Title: NP_001264415.1 actin-related protein 2/3 complex subunit 3, Gallus gallus

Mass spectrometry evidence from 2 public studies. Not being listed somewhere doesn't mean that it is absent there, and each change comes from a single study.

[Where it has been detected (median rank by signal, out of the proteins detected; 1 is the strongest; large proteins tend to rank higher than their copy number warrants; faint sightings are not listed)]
- DF-1 cells (Gallus gallus with Infectious bursal disease virus) [no. 560 of 2900 (1 study)]
- DF-1 cells [no. 660 of 2800 (1 study)]
- egg tooth [no. 800 of 1400 (1 study)]
- upper beak epithelium [no. 870 of 1500 (1 study)]